VIT_08s0007g03390, Cell division protein FtsZ-like 2-1, chloroplastic in Vitis vinifera [A5AR17]

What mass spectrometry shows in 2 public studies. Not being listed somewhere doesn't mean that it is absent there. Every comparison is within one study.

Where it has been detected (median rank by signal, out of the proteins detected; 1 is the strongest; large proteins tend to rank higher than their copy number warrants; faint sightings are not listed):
  leaf (Vitis vinifera with Grapevine red blotch virus)	#320 of 3000 (1 study)
  leaf	#340 of 2900 (1 study)
  young leaf	#340 of 2400 (1 study)
  young leaf (Vitis vinifera with Grapevine red blotch virus)	#360 of 2400 (1 study)
  leaf petiole	#480 of 3900 (1 study)
  leaf petiole (Vitis vinifera with Grapevine red blotch virus)	#530 of 4000 (1 study)
  berry mesocarp	#740 of 1400 (1 study)

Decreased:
  veraison vs pre-veraison, in berry mesocarp of Niagara Rosada grapevine: 4x (n=3)
  post-veraison vs pre-veraison, in berry mesocarp of Niagara Rosada grapevine: 6.7x (n=3)
  post-veraison vs veraison, in berry mesocarp of Niagara Rosada grapevine: 1.5x (n=3)